Title: Actn4, Alpha-actinin-4 in Rattus norvegicus

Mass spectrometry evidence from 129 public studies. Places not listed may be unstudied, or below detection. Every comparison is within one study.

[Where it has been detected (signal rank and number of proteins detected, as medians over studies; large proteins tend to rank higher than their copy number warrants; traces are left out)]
- cardiac fibroblasts — #13 of 2800 (1 study)
- cardiomyocyte-neuron co-culture — #19 of 2500 (1 study)
- bone marrow mesenchymal stromal cells — #36 of 7300 (1 study)
- spleen — #33 of 2600 (1 study)
- neurointermediate lobe of pituitary — #60 of 7400 (2 studies, 59 to 60)
- C6 cells — #28 of 1100 (2 studies, 26 to 29)
- astrocytes — #41 of 2200 (2 studies, 15 to 67)
- colon — #38 of 1800 (1 study)
- glomerulus — #88 of 6200 (1 study)
- liver microtissues — #36 of 880 (1 study)
- RCS cells — #73 of 3400 (1 study)
- thymus — #79 of 3800 (1 study)
- oligodendrocyte precursor cells — #77 of 3400 (1 study)
- medial prefrontal cortex — #100 of 4500 (1 study)
- prostate — #95 of 3900 (1 study)
- submandibular gland — #110 of 4700 (1 study)
- lung — #120 of 5100 (3 studies, 56 to 120)
- atrial cardiomyocytes — #120 of 4400 (1 study)
- cardiomyocytes — #110 of 3500 (4 studies, 65 to 220)
- primitive heart tube — #160 of 7100 (1 study)
- kidney — #120 of 4000 (6 studies, 64 to 240)
- cochlea — #88 of 2000 (1 study)
- heart ventricle — #92 of 2100 (1 study)
- INS-1 832/13 cells — #120 of 3200 (1 study)
- visual cortex — #91 of 1900 (1 study)
- heart primordium — #180 of 7200 (1 study)
- R28 cells — #140 of 4200 (1 study)
- INS-1 cells — #160 of 5000 (1 study)
- INS-1E cells — #200 of 6300 (2 studies, 60 to 340)
- skin — #80 of 780 (1 study)
- medial amygdala — #220 of 4500 (1 study)
- periodontal ligament — #46 of 190 (1 study)
- ovary — #160 of 2400 (1 study)
- cortical neurons — #200 of 3300 (2 studies, 160 to 240)
- NR8383 cells — #210 of 3700 (2 studies, 210 to 220)
- left atrium — #270 of 5600 (1 study)
- right ventricle — #200 of 3200 (2 studies, 51 to 360)
- liver — #200 of 3000 (14 studies, middle half 120 to 370)
- right atrium — #280 of 5700 (1 study)
- skeletal muscle — #190 of 2600 (2 studies, 73 to 310)
- cultured neuronal cells — #310 of 6300 (1 study)
- neocortex — #240 of 3300 (1 study)
- kidney tubules — #400 of 5900 (1 study)
- heart — #240 of 2100 (13 studies, middle half 130 to 490)
- heart left ventricle — #290 of 3100 (4 studies, 150 to 520)
- PC12 cells — #320 of 3600 (3 studies, 160 to 710)
- frontal cortex — #410 of 5800 (2 studies, 130 to 680)
- biotube graft — #220 of 1600 (1 study)
- hippocampus — #370 of 4000 (11 studies, middle half 280 to 560)
- NR8383 macrophages — #220 of 1300 (1 study)
- ependymal cells — #210 of 1100 (1 study)
- lateral septum — #430 of 3800 (1 study)
- left ventricle — #520 of 5400 (1 study)
- brain — #380 of 2800 (7 studies, 180 to 2700)
- bronchoalveolar lavage fluid — #160 of 470 (1 study)
- nucleus accumbens — #600 of 5900 (2 studies, 190 to 1000)
- trigeminal ganglion — #570 of 4800 (1 study)
- cerebrospinal fluid — #270 of 990 (1 study)
- testis — #540 of 3000 (4 studies, 280 to 840)
- spinal cord — #790 of 5500 (4 studies, 270 to 1000)
- primary hepatocytes — #530 of 2200 (1 study)
- retina — #260 of 520 (2 studies, 220 to 310)
- cerebellum molecular layer — #920 of 5100 (1 study)
- urine — #560 of 1900 (1 study)
- cerebellar white matter — #980 of 4900 (1 study)
- cerebral cortex — #960 of 3900 (1 study)
- spinal dorsal horn — #710 of 1700 (1 study)
- muscle — #760 of 1400 (1 study)
- Sertoli cells — #1400 of 4400 (1 study)

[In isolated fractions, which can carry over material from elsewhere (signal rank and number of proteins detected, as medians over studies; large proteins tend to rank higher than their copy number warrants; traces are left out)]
- INS-1E cells, nucleus — #41 of 9300 (1 study)
- C6 cells, culture medium — #32 of 630 (1 study)
- prefrontal cortex, non-synaptic mitochondria — #41 of 960 (1 study)
- cardiomyocytes, membranes and myofilaments — #65 of 1500 (1 study)
- PC12 cells, culture medium — #72 of 1600 (2 studies, 40 to 100)
- neonatal ventricular myocytes, culture medium — #46 of 620 (1 study)
- L6 myoblasts, membranes — #170 of 6200 (1 study)
- hippocampus, synaptoneurosomes — #130 of 3800 (1 study)
- cultured neurons, membranes — #110 of 2300 (1 study)
- NR8383 cells, culture medium — #54 of 450 (1 study)
- frontal cortex, synaptosomes — #210 of 6700 (1 study)
- juxtamedullary renal cortex, depleted of abundant proteins — #99 of 1500 (1 study)
- outer renal cortex, depleted of abundant proteins — #100 of 1500 (1 study)
- NR8383 macrophages, culture medium — #62 of 540 (1 study)
- spleen, extracellular matrix extract — #59 of 480 (1 study)
- cultured neuronal cells, culture medium — #160 of 2900 (1 study)
- INS-1E cells, cytoplasm — #280 of 6800 (1 study)
- prefrontal cortex, cytosol — #120 of 1200 (2 studies)
- prefrontal cortex, synaptosol — #120 of 850 (1 study)
- precision-cut lung slices, culture medium — #63 of 220 (1 study)
- right ventricle, mitochondria — #280 of 2500 (1 study)
- prefrontal cortex, synaptosomes — #250 of 1800 (1 study)
- liver, microsomes — #620 of 5400 (1 study)
- striatum, membranes — #660 of 2400 (1 study)
- INS-1E cells, membranes — #1400 of 9300 (1 study)

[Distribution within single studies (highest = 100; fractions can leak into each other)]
- left atrium 100, right atrium 95, right ventricle 83, left ventricle 48
- skeletal muscle 100, spleen 65, kidney 64, lung 51, down to testis 11
- kidney 100, lung 64, skeletal muscle 30, testis 12
- kidney 100, liver 51, brain 31, testis 18
- fractions of INS-1E cells: nucleus 100, cytoplasm 18, whole 11, membranes 2

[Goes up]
- myocardial infarction vs sham operation, 15 days after operation — heart tissue of rats — 2.3× (n=3)
- 15 days vs day of myocardial infarction, untreated — heart tissue of rats — 2× (n=3)
- Tbx18 transduction vs GFP transduction — neonatal rat ventricular myocytes in culture — 1.6× (n=5)
- iE-DAP (24 h) vs untreated — rat alveolar macrophage NR8383 cells — 1.5× (n=4)
- 3D spheroid culture vs 2D monolayer culture — primary cells from DMBA-induced mammary tumours of female Wistar rats, expanded in culture — 1.7× (n=5)

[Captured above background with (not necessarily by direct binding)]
- PDE3A1-mCherry pull-down vs mCherry alone — RFP-Trap pull-downs from neonatal rat ventricular myocytes — quantified only in PDE3A1 bait (n=3)
- Cypher-BioID2 pull-down vs BioID2 alone — streptavidin pull-downs of biotinylated proteins from neonatal rat ventricular cardiomyocytes expressing BioID2 — 43× (n=3)

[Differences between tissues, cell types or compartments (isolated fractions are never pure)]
- brain vs liver — Rattus norvegicus — 1.6× lower (n=3)
- C6 glioma cells vs astrocytes — Rattus norvegicus — 1.5× lower (n=11)
- cardiac fibroblasts vs cardiomyocytes — Rattus norvegicus — 3.8× higher (n=3)
- defect callus with scaffold vs contralateral bone, diabetic rats, 21 days — femoral bone tissue of rats — 1.4× lower (n=4)
- membrane fraction vs total lysate — Rattus norvegicus INS-1E cells — 7× lower (n=3)
- nucleus vs total lysate — Rattus norvegicus INS-1E cells — 8.7× higher (n=3)
- kidney vs liver — Rattus norvegicus — 1.8× higher (n=3)
- tubules vs glomeruli, after ex vivo perifusion — Rattus norvegicus — 3.6× lower (n=3)
- left atrium vs left ventricle — heart tissue of rats — 2× higher (n=3)
- lung vs kidney — Rattus norvegicus — 1.7× lower (n=4)
- skeletal muscle vs liver, both fresh frozen — Rattus norvegicus — 3.6× lower (n=4)
- skeletal muscle vs heart — Rattus norvegicus — 4.3× higher (n=8, technical repeats)
- leg muscle vs kidney — Rattus norvegicus — 3.1× lower (n=4)
- testis vs liver, both fresh frozen — Rattus norvegicus — 3.7× lower (n=4)
- testis vs kidney — Rattus norvegicus — 8.4× lower (n=4)

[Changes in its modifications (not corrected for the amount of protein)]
- T249 phosphorylation (Q9QXQ0): myocardial hypertrophy and fibrosis model vs control — rat cardiac cells in an in vitro model of myocardial hypertrophy and fibrosis — 2.5× lower (n=3)